Mus musculus Tnfaip6 (Tumor necrosis factor-inducible gene 6 protein)

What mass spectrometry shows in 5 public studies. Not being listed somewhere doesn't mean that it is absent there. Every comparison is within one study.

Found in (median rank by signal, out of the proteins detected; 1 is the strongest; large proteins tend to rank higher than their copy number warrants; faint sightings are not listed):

- synovial fluid: no. 380 of 2000 (1 study)
- lens fiber cells: no. 1300 of 2300 (1 study)
- nucleus pulposus: no. 2500 of 4300 (1 study)
- striatum: no. 4700 of 7800 (1 study)

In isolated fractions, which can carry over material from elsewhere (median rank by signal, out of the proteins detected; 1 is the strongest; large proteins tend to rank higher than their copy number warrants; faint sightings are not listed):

- 3T3-J2 fibroblasts, culture medium: no. 230 of 1100 (1 study)

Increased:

- low-quality vs standard-quality feeder layer, medium at 16 h — conditioned medium of lethally irradiated mouse 3T3-J2 fibroblast feeder cells — 2× (n=3)